== Rattus norvegicus Kat7 – Histone acetyltransferase KAT7 [Q810T5] ==

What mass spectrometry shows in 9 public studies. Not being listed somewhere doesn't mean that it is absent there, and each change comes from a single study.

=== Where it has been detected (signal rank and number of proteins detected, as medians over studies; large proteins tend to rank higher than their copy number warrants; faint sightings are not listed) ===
• thymus: #1200 of 3800 (1 study)
• INS-1 832/13 cells: #1400 of 3200 (1 study)
• INS-1E cells: #2400 of 10000 (1 study)
• INS-1 cells: #1800 of 5000 (1 study)
• heart primordium: #2600 of 7200 (1 study)
• primitive heart tube: #3100 of 7100 (1 study)
• spermatocytes: #2800 of 4300 (1 study)
• spermatids: #2900 of 4200 (1 study)
• neurointermediate lobe of pituitary: #3800 of 7000 (1 study)
• glomerulus: #4100 of 6200 (1 study)

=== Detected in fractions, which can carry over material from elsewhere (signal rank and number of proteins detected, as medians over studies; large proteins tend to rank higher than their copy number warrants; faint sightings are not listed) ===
• INS-1E cells, nucleus: #800 of 9300 (1 study)
• INS-1E cells, membranes: #1300 of 9300 (1 study)

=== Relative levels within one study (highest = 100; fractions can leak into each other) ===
• fractions of INS-1E cells: nucleus 100, membranes 34, whole 16, cytoplasm 4

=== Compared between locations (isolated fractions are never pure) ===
• Rattus norvegicus INS-1E cells; cytoplasm vs total lysate: 4.9× lower (n=3)
• Rattus norvegicus INS-1E cells; membrane fraction vs total lysate: 1.7× higher (n=3)
• Rattus norvegicus INS-1E cells; nucleus vs total lysate: 6× higher (n=3)

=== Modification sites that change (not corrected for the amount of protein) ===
• S58 phosphorylation (Q810T5): differentiated rat L6 myotubes; hyperosmotic stress vs untreated: 1.6× higher (n=3)